## RPS27A Ubiquitin-ribosomal protein eS31 fusion protein, Gallus gallus

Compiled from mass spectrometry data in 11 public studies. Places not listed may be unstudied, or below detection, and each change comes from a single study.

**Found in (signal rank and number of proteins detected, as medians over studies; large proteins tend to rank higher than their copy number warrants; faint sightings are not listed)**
* midbrain: #63 of 5800 (1 study)
* brain: #70 of 6300 (1 study)
* liver: #110 of 5300 (1 study)
* egg tooth: #110 of 1400 (1 study)
* bursa of Fabricius (Gallus gallus with Reticuloendotheliosis virus): #220 of 5600 (1 study)
* upper beak epithelium: #130 of 1500 (1 study)
* breast muscle: #160 of 840 (2 studies, 120 to 200)
* egg vitelline membrane: #77 of 120 (1 study)
* embryonic fibroblasts: #450 of 2300 (1 study)

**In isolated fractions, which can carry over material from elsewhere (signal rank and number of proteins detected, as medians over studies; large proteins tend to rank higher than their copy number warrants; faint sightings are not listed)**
* DT40 cells, chromatin: #7 of 4200 (1 study)

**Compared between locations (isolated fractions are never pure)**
* Gallus gallus embryo cells; migrasomes (collagen) vs cell body: 1.8× lower (n=3)
* Gallus gallus embryo cells; migrasomes (trypsin) vs cell body: 2.4× lower (n=2)